CHLRE_03g204250v5, Adenosylhomocysteinase in Chlamydomonas reinhardtii

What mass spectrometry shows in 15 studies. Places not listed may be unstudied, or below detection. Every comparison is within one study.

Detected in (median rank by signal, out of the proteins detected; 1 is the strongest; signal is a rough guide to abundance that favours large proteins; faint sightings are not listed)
cultured cells	rank 20 of 2600 (11 studies, middle half 12 to 28)

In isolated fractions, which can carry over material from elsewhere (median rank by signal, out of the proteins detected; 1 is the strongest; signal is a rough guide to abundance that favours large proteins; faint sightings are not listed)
cultured cells, thylakoids	rank 51 of 2200 (1 study)
cilia	rank 52 of 1100 (1 study)
cultured cells, membranes	rank 120 of 1800 (1 study)
cultured cells, cilia	rank 130 of 820 (1 study)